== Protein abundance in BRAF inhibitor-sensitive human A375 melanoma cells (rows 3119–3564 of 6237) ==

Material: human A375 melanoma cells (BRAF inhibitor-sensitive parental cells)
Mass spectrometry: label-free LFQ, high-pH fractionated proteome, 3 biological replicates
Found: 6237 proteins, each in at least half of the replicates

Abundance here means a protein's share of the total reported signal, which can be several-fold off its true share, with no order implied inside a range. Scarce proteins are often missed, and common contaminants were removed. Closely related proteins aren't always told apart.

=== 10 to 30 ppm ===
ACP6 Lysophosphatidic acid phosphatase type 6
ACTR1B Beta-centractin
ACTR8 Actin-related protein 8
AKAP13 A-kinase anchor protein 13
AKT1 RAC-alpha serine/threonine-protein kinase
AKT2 RAC-beta serine/threonine-protein kinase
ANAPC4 Anaphase-promoting complex subunit 4
ANKZF1 tRNA endonuclease ANKZF1
APOOL MICOS complex subunit MIC27
ARAP1 Arf-GAP with Rho-GAP domain, ANK repeat and PH domain-containing protein 1
ARF5 ADP-ribosylation factor 5
ARK2N Protein ARK2N
ARL6IP4 ADP-ribosylation factor-like protein 6-interacting protein 4
ARL8B ADP-ribosylation factor-like protein 8B
ARPIN Arpin
ASCC2 Activating signal cointegrator 1 complex subunit 2
ATG5 Autophagy protein 5
ATP13A1 Endoplasmic reticulum transmembrane helix translocase
ATP6V1D V-type proton ATPase subunit D
ATRX Transcriptional regulator ATRX
AUP1 Lipid droplet-regulating VLDL assembly factor AUP1
AURKA Aurora kinase A
AVL9 Late secretory pathway protein AVL9 homolog
B3GAT3 Galactosylgalactosylxylosylprotein 3-beta-glucuronosyltransferase 3
BOLA3 BolA-like protein 3
BRK1 Protein BRICK1
BSDC1 BSD domain-containing protein 1
CAPS Calcyphosin
CARD19 Caspase recruitment domain-containing protein 19
CARS2 Probable cysteine--tRNA ligase, mitochondrial
CASP8 Caspase-8
CBX5 Chromobox protein homolog 5
CCDC12 Coiled-coil domain-containing protein 12
CCDC97 Coiled-coil domain-containing protein 97
CD276 CD276 antigen
CD55 Complement decay-accelerating factor
CD70 CD70 antigen
CEP85 Centrosomal protein of 85 kDa
CEP97 Centrosomal protein of 97 kDa
CERT1 Ceramide transfer protein
CHAF1B Chromatin assembly factor 1 subunit B
CHD8 Chromodomain-helicase-DNA-binding protein 8
CHMP1B Charged multivesicular body protein 1b
CHMP2B Charged multivesicular body protein 2b
CIAO2B Cytosolic iron-sulfur assembly component 2B
CKS1B Cyclin-dependent kinases regulatory subunit 1
CMTR1 Cap-specific mRNA (nucleoside-2'-O-)-methyltransferase 1
COA6 Cytochrome c oxidase assembly factor 6 homolog
COG4 Conserved oligomeric Golgi complex subunit 4
COIL Coilin
COMMD3-BMI1 Polycomb complex protein BMI-1
CSNK1D Casein kinase I isoform delta
DAPK3 Death-associated protein kinase 3
DCBLD2 Discoidin, CUB and LCCL domain-containing protein 2
DCTN6 Dynactin subunit 6
DCUN1D1 DCN1-like protein 1
DCXR L-xylulose reductase
DDI2 Protein DDI1 homolog 2
DDX11 ATP-dependent DNA helicase DDX11
DENND4C DENN domain-containing protein 4C
DENR Density-regulated protein
DHRS4 Dehydrogenase/reductase SDR family member 4
DHX33 ATP-dependent RNA helicase DHX33
DICER1 Endoribonuclease Dicer
DLGAP5 Disks large-associated protein 5
DNAJC19 Mitochondrial import inner membrane translocase subunit TIM14
DPCD Protein DPCD
DPH1 2-(3-amino-3-carboxypropyl)histidine synthase subunit 1
DSCC1 Sister chromatid cohesion protein DCC1
EGFR Epidermal growth factor receptor
EIPR1 EARP and GARP complex-interacting protein 1
ELMO2 Engulfment and cell motility protein 2
EMC8 ER membrane protein complex subunit 8
ENSP00000352706_p.T46A
ENSP00000405202_p.L74V
ENSP00000424825_p.M759T
ENSP00000439633_p.L200F
ENSP00000485665_p.I351T
ENSP00000498888_p.Q692R
EP400 E1A-binding protein p400
EPB41 Protein 4.1
EPB41L1 Band 4.1-like protein 1
EPHB3 Ephrin type-B receptor 3
ERBIN Erbin
ERGIC3 Endoplasmic reticulum-Golgi intermediate compartment protein 3
EXOC5 Exocyst complex component 5
FAM118B Protein FAM118B
FKBP5 Peptidyl-prolyl cis-trans isomerase FKBP5
FN3KRP Ketosamine-3-kinase
FTH1 Ferritin heavy chain
FYCO1 FYVE and coiled-coil domain-containing protein 1
GABARAPL2 Gamma-aminobutyric acid receptor-associated protein-like 2
GINS2 DNA replication complex GINS protein PSF2
GMDS GDP-mannose 4,6 dehydratase
GOSR1 Golgi SNAP receptor complex member 1
GSK3A Glycogen synthase kinase-3 alpha
GTF2B Transcription initiation factor IIB
H6PD GDH/6PGL endoplasmic bifunctional protein
HARS2 Histidine--tRNA ligase, mitochondrial
HDAC3 Histone deacetylase 3
HEBP2 Heme-binding protein 2
HMG20A High mobility group protein 20A
HOMER3 Homer protein homolog 3
HSPA4L Heat shock 70 kDa protein 4L
HTRA2 Serine protease HTRA2, mitochondrial
IMPACT Protein IMPACT
IRAK1 Interleukin-1 receptor-associated kinase 1
IRS2 Insulin receptor substrate 2
ITPRID2 Protein ITPRID2
JPT1 Jupiter microtubule associated homolog 1
KAT7 Histone acetyltransferase KAT7
KCTD15 BTB/POZ domain-containing protein KCTD15
KCTD3 BTB/POZ domain-containing protein KCTD3
KHDC4 KH homology domain-containing protein 4
KIF14 Kinesin-like protein KIF14
KLHDC4 Kelch domain-containing protein 4
KNSTRN Small kinetochore-associated protein
KPNA1 Importin subunit alpha-5
LAMA4 Laminin subunit alpha-4
LIMS1 LIM and senescent cell antigen-like-containing domain protein 1
LIPA Lysosomal acid lipase/cholesteryl ester hydrolase
LRRC31 Leucine-rich repeat-containing protein 31
LSM7 U6 snRNA-associated Sm-like protein LSm7
LSS Lanosterol synthase
MAGED2 Melanoma-associated antigen D2
MAP2K4 Dual specificity mitogen-activated protein kinase kinase 4
MED12 Mediator of RNA polymerase II transcription subunit 12
MED16 Mediator of RNA polymerase II transcription subunit 16
MED23 Mediator of RNA polymerase II transcription subunit 23
MED25 Mediator of RNA polymerase II transcription subunit 25
METTL26 Methyltransferase-like 26
MGST1 Microsomal glutathione S-transferase 1
MIPEP Mitochondrial intermediate peptidase
MMGT1 ER membrane protein complex subunit 5
MRPL20 Large ribosomal subunit protein bL20m
MRPL22 Large ribosomal subunit protein uL22m
MRPS5 Small ribosomal subunit protein uS5m
MSI2 RNA-binding protein Musashi homolog 2
MTHFS 5-formyltetrahydrofolate cyclo-ligase
MVK Mevalonate kinase
MYD88 Myeloid differentiation primary response protein MyD88
NADK2 NAD kinase 2, mitochondrial
NCEH1 Neutral cholesterol ester hydrolase 1
NCOR1 Nuclear receptor corepressor 1
NCSTN Nicastrin
NDUFAF7 Protein arginine methyltransferase NDUFAF7, mitochondrial
NDUFB8 NADH dehydrogenase [ubiquinone] 1 beta subcomplex subunit 8, mitochondrial
NELFE Negative elongation factor E
NIPSNAP3A Protein NipSnap homolog 3A
NLN Neurolysin, mitochondrial
NME7 Nucleoside diphosphate kinase homolog 7
NPC1 NPC intracellular cholesterol transporter 1
NRP1 Neuropilin-1
NSMCE3 Non-structural maintenance of chromosomes element 3 homolog
NSRP1 Nuclear speckle splicing regulatory protein 1
NUDT15 Nucleotide triphosphate diphosphatase NUDT15
NUDT9 ADP-ribose pyrophosphatase, mitochondrial
NUP42 Nucleoporin NUP42
OXA1L Mitochondrial inner membrane protein OXA1L
PCF11 Pre-mRNA cleavage complex 2 protein Pcf11
PCK2 Phosphoenolpyruvate carboxykinase [GTP], mitochondrial
PGRMC2 Membrane-associated progesterone receptor component 2
PHF3 PHD finger protein 3
PITPNC1 Cytoplasmic phosphatidylinositol transfer protein 1
POLD3 DNA polymerase delta subunit 3
POLR1D DNA-directed RNA polymerases I and III subunit RPAC2
POR NADPH--cytochrome P450 reductase
POU2F1 POU domain, class 2, transcription factor 1
PPP1R18 Phostensin
PPP1R9B Neurabin-2
PPP4R1 Serine/threonine-protein phosphatase 4 regulatory subunit 1
PRAME Melanoma antigen preferentially expressed in tumors
PRC1 Protein regulator of cytokinesis 1
PREPL Prolyl endopeptidase-like
PRXL2A Peroxiredoxin-like 2A
PSMG4 Proteasome assembly chaperone 4
PTGR1 Prostaglandin reductase 1
PUM2 Pumilio homolog 2
PYROXD1 Pyridine nucleotide-disulfide oxidoreductase domain-containing protein 1
RAB34 Ras-related protein Rab-34
RAB5A Ras-related protein Rab-5A
RABEPK Rab9 effector protein with kelch motifs
RABGAP1 Rab GTPase-activating protein 1
RABIF Guanine nucleotide exchange factor MSS4
RABL6 Rab-like protein 6
RACGAP1 Rac GTPase-activating protein 1
RANBP6 Ran-binding protein 6
RANBP9 Ran-binding protein 9
RBBP6 E3 ubiquitin-protein ligase RBBP6
RBMS2 RNA-binding motif, single-stranded-interacting protein 2
RBMXL1 RNA binding motif protein, X-linked-like-1
RDH11 Retinol dehydrogenase 11
RFX1 MHC class II regulatory factor RFX1
RLIG1 RNA ligase 1
RPAP1 RNA polymerase II-associated protein 1
RPP25 Ribonuclease P protein subunit p25
RPS6KC1 Ribosomal protein S6 kinase delta-1
RRAGA Ras-related GTP-binding protein A
RRAGC/RRAGD Ras-related GTP-binding protein C
RRP1 Ribosomal RNA processing protein 1 homolog A
RUFY1 RUN and FYVE domain-containing protein 1
SAMD9 Sterile alpha motif domain-containing protein 9
SAP130 Histone deacetylase complex subunit SAP130
SAR1B Small COPII coat GTPase SAR1B
SCAF1 Splicing factor, arginine/serine-rich 19
SCARB1 Scavenger receptor class B member 1
SERPINB2 Plasminogen activator inhibitor 2
SH3PXD2B SH3 and PX domain-containing protein 2B
SLBP Histone RNA hairpin-binding protein
SLC25A1 Tricarboxylate transport protein, mitochondrial
SLC30A7 Zinc transporter 7
SLC35E1 Solute carrier family 35 member E1
SLC7A1 High affinity cationic amino acid transporter 1
SLU7 Pre-mRNA-splicing factor SLU7
SLX9 Ribosome biogenesis protein SLX9 homolog
SMG8 Nonsense-mediated mRNA decay factor SMG8
SMYD5 Protein-lysine N-trimethyltransferase SMYD5
SNF8 Vacuolar-sorting protein SNF8
SNX8 Sorting nexin-8
SORBS1 Sorbin and SH3 domain-containing protein 1
SP100 Nuclear autoantigen Sp-100
SPATS2 Spermatogenesis-associated serine-rich protein 2
SPC25 Kinetochore protein Spc25
SRP19 Signal recognition particle 19 kDa protein
STRN3 Striatin-3
SUGP2 SURP and G-patch domain-containing protein 2
SURF2 Surfeit locus protein 2
SYNE1 Nesprin-1
TAF1A TATA box-binding protein-associated factor RNA polymerase I subunit A
TAOK1 Serine/threonine-protein kinase TAO1
TBC1D22A TBC1 domain family member 22A
TBC1D4 TBC1 domain family member 4
TCF12 Transcription factor 12
TCP11L1 T-complex protein 11-like protein 1
TENT4B Terminal nucleotidyltransferase 4B
TFAP2C Transcription factor AP-2 gamma
TMEM109 Voltage-gated monoatomic cation channel TMEM109
TMEM87A Transmembrane protein 87A
TNIP1 TNFAIP3-interacting protein 1
TOR3A Torsin-3A
TOX4 TOX high mobility group box family member 4
TP53RK EKC/KEOPS complex subunit TP53RK
TRAPPC11 Trafficking protein particle complex subunit 11
TRIM47 E3 ubiquitin-protein ligase TRIM47
TRIM65 E3 ubiquitin-protein ligase TRIM65
TRIOBP TRIO and F-actin-binding protein
TRMT2A tRNA (uracil-5-)-methyltransferase homolog A
TSEN15 tRNA-splicing endonuclease subunit Sen15
TTC17 Tetratricopeptide repeat protein 17
TTC27 Tetratricopeptide repeat protein 27
TTI2 TELO2-interacting protein 2
TUT1 Speckle targeted PIP5K1A-regulated poly(A) polymerase
TYW3 tRNA wybutosine-synthesizing protein 3 homolog
UBL4A Ubiquitin-like protein 4A
UBXN6 UBX domain-containing protein 6
UBXN7 UBX domain-containing protein 7
UCKL1 Uridine-cytidine kinase-like 1
VAMP3 Vesicle-associated membrane protein 3
VPS37B Vacuolar protein sorting-associated protein 37B
WASF2 Actin-binding protein WASF2
WASHC2A WASH complex subunit 2A
WIZ Protein Wiz
XPO4 Exportin-4
XPO6 Exportin-6
XRCC4 DNA repair protein XRCC4
YTHDF1 YTH domain-containing family protein 1
ZC3H18 Zinc finger CCCH domain-containing protein 18
ZFP36L2 mRNA decay activator protein ZFP36L2
ZGPAT Zinc finger CCCH-type with G patch domain-containing protein
ZWINT Outer kinetochore KNL1 complex subunit ZWINT

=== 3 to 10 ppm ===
AARS2 Alanine--tRNA ligase, mitochondrial
AASS Alpha-aminoadipic semialdehyde synthase, mitochondrial
ABCD3 ATP-binding cassette sub-family D member 3
ACTR10 Actin-related protein 10
AHR Aryl hydrocarbon receptor
AIFM2 Ferroptosis suppressor protein 1
AKAP17A A-kinase anchor protein 17A
ALG2 Alpha-1,3/1,6-mannosyltransferase ALG2
ANAPC2 Anaphase-promoting complex subunit 2
APOO MICOS complex subunit MIC26
ARHGAP5 Rho GTPase-activating protein 5
ARHGEF11 Rho guanine nucleotide exchange factor 11
ARHGEF12 Rho guanine nucleotide exchange factor 12
ASAH1 Acid ceramidase
ASB6 Ankyrin repeat and SOCS box protein 6
ASB9 Ankyrin repeat and SOCS box protein 9
ASPH Aspartyl/asparaginyl beta-hydroxylase
ATG4B Cysteine protease ATG4B
ATL2 Atlastin-2
ATP6AP2 Renin receptor
BCL10 B-cell lymphoma/leukemia 10
BNIP2 BCL2/adenovirus E1B 19 kDa protein-interacting protein 2
BRD8 Bromodomain-containing protein 8
BUD23 18S rRNA (guanine-N(7))-methyltransferase
C3 Complement C3
CADM1 Cell adhesion molecule 1
CBX8 Chromobox protein homolog 8
CCNH Cyclin-H
CCS Copper chaperone for superoxide dismutase
CDK5RAP2 CDK5 regulatory subunit-associated protein 2
CDKN2AIPNL CDKN2AIP N-terminal-like protein
CEP41 Centrosomal protein of 41 kDa
CHAC2 Glutathione-specific gamma-glutamylcyclotransferase 2
CHMP2A Charged multivesicular body protein 2a
CHMP4A Charged multivesicular body protein 4a
CHMP7 Charged multivesicular body protein 7
CNNM3 Metal transporter CNNM3
COA7 Cytochrome c oxidase assembly factor 7
COG2 Conserved oligomeric Golgi complex subunit 2
COL1A1 Collagen alpha-1(I) chain
COL3A1 Collagen alpha-1(III) chain
CROCC Rootletin
CUL7 Cullin-7
DHTKD1 2-oxoadipate dehydrogenase complex component E1
DNAJC10 DnaJ homolog subfamily C member 10
EMD Emerin
EPHX1 Epoxide hydrolase 1
ERCC3 General transcription and DNA repair factor IIH helicase/translocase subunit XPB
ERO1B ERO1-like protein beta
EXOC8 Exocyst complex component 8
EYA3 Protein phosphatase EYA3
EZH2 Histone-lysine N-methyltransferase EZH2
FAM83D Protein FAM83D
FAT1 Protocadherin Fat 1
FECH Ferrochelatase, mitochondrial
FHL2 Four and a half LIM domains protein 2
FIBP Acidic fibroblast growth factor intracellular-binding protein
FNBP4 Formin-binding protein 4
FOXK2 Forkhead box protein K2
FTSJ1 tRNA (cytidine(32)/guanosine(34)-2'-O)-methyltransferase
GADD45GIP1 Large ribosomal subunit protein mL64
GCDH Glutaryl-CoA dehydrogenase, mitochondrial
GGPS1 Geranylgeranyl pyrophosphate synthase
GLA Alpha-galactosidase A
GMFB Glia maturation factor beta
GOLGA1 Golgin subfamily A member 1
GOLIM4 Golgi integral membrane protein 4
GOLPH3L Golgi phosphoprotein 3-like
GPATCH8 G patch domain-containing protein 8
GPD1L Glycerol-3-phosphate dehydrogenase 1-like protein
GPSM1 G-protein-signaling modulator 1
GTF2H1 General transcription factor IIH subunit 1
HACL1 2-hydroxyacyl-CoA lyase 1
HAUS2 HAUS augmin-like complex subunit 2
HAUS8 HAUS augmin-like complex subunit 8
HIP1 Huntingtin-interacting protein 1
HUS1 Checkpoint protein HUS1
INCENP Inner centromere protein
INTS5 Integrator complex subunit 5
ITGB3 Integrin beta-3
KNL1 Outer kinetochore KNL1 complex subunit KNL1
LCMT2 tRNA wybutosine-synthesizing protein 4
MADD MAP kinase-activating death domain protein
MAEA E3 ubiquitin-protein transferase MAEA
MAPK8 Mitogen-activated protein kinase 8
MBD2 Methyl-CpG-binding domain protein 2
MED8 Mediator of RNA polymerase II transcription subunit 8
METTL1 tRNA (guanine-N(7)-)-methyltransferase
METTL2A tRNA N(3)-cytidine methyltransferase METTL2A
MFF Mitochondrial fission factor
MIEN1 Migration and invasion enhancer 1
MIIP Migration and invasion-inhibitory protein
MLLT11 Protein AF1q
MMAB Corrinoid adenosyltransferase MMAB
MORC2 ATPase MORC2
MRPL57 Large ribosomal subunit protein mL63
MRPS30 Large ribosomal subunit protein mL65
MT-ATP6 ATP synthase F(0) complex subunit a
MYO19 Unconventional myosin-XIX
NCAPG2 Condensin-2 complex subunit G2
NCBP2 Nuclear cap-binding protein subunit 2
NCK1 SH2/SH3 adapter protein NCK1
NCOR2 Nuclear receptor corepressor 2
NFATC2IP NFATC2-interacting protein
NIPSNAP2 Protein NipSnap homolog 2
NKAP NF-kappa-B-activating protein
NRP2 Neuropilin-2
NSD2 Histone-lysine N-methyltransferase NSD2
OSBPL10 Oxysterol-binding protein-related protein 10
P3H3 Prolyl 3-hydroxylase 3
P3H4 Endoplasmic reticulum protein SC65
PAK4 Serine/threonine-protein kinase PAK 4
PARD3 Partitioning defective 3 homolog
PAXX Protein PAXX
PDHX Pyruvate dehydrogenase protein X component, mitochondrial
PDPK1/PDPK2P 3-phosphoinositide-dependent protein kinase 1
PEX1 Peroxisomal ATPase PEX1
PHLDB2 Pleckstrin homology-like domain family B member 2
PLPBP Pyridoxal phosphate homeostasis protein
PLXNB2 Plexin-B2
POGLUT1 Protein O-glucosyltransferase 1
PPFIA1 Liprin-alpha-1
PPIL4 Peptidyl-prolyl cis-trans isomerase-like 4
PPOX Protoporphyrinogen oxidase
PRKD2 Serine/threonine-protein kinase D2
PTPN2 Tyrosine-protein phosphatase non-receptor type 2
RAB35 Ras-related protein Rab-35
RABEP1 Rab GTPase-binding effector protein 1
RAI1 Retinoic acid-induced protein 1
RAMAC/RAMACL RNA guanine-N7 methyltransferase activating subunit
RELB Transcription factor RelB
RIDA 2-iminobutanoate/2-iminopropanoate deaminase
RNF114 E3 ubiquitin-protein ligase RNF114
SCAF4 SR-related and CTD-associated factor 4
SDF4 45 kDa calcium-binding protein
SEL1L Protein sel-1 homolog 1
SLC30A1 Proton-coupled zinc antiporter SLC30A1
SMAP2 Stromal membrane-associated protein 2
SMARCA2 SWI/SNF-related matrix-associated actin-dependent regulator of chromatin subfamily A member 2
SMC6 Structural maintenance of chromosomes protein 6
SMYD2 N-lysine methyltransferase SMYD2
SNRNP27 U4/U6.U5 small nuclear ribonucleoprotein 27 kDa protein
SPRY4 Protein sprouty homolog 4
SPTLC1 Serine palmitoyltransferase 1
STAG2 Cohesin subunit SA-2
STAMBPL1 AMSH-like protease
STRIP1 Striatin-interacting protein 1
SUPT4H1 Transcription elongation factor SPT4
SYNJ2 Synaptojanin-2
TANC1 Protein TANC1
TAPBP Tapasin
TIMM9 Mitochondrial import inner membrane translocase subunit Tim9
TPRKB EKC/KEOPS complex subunit TPRKB
TRAPPC8 Trafficking protein particle complex subunit 8
TRHDE Thyrotropin-releasing hormone-degrading ectoenzyme
TRIM32 E3 ubiquitin-protein ligase TRIM32
TRIP10 Cdc42-interacting protein 4
TRIP4 Activating signal cointegrator 1
TRMT5 tRNA (guanine(37)-N(1))-methyltransferase
TTF2 Transcription termination factor 2
TTK Dual specificity protein kinase TTK
TTPAL Alpha-tocopherol transfer protein-like
TXN2 Thioredoxin, mitochondrial
UNG Uracil-DNA glycosylase
USP36 Ubiquitin carboxyl-terminal hydrolase 36
VPS53 Vacuolar protein sorting-associated protein 53 homolog
WDR54 WD repeat-containing protein 54
XRN1 5'-3' exoribonuclease 1
YIPF5 Protein YIPF5
ZC3H7A Zinc finger CCCH domain-containing protein 7A
ZC3H7B Zinc finger CCCH domain-containing protein 7B
ZC3HC1 Zinc finger C3HC-type protein 1
ZNF592 Zinc finger protein 592
ZNF687 Zinc finger protein 687
ZNHIT2 Zinc finger HIT domain-containing protein 2
ZZEF1 Zinc finger ZZ-type and EF-hand domain-containing protein 1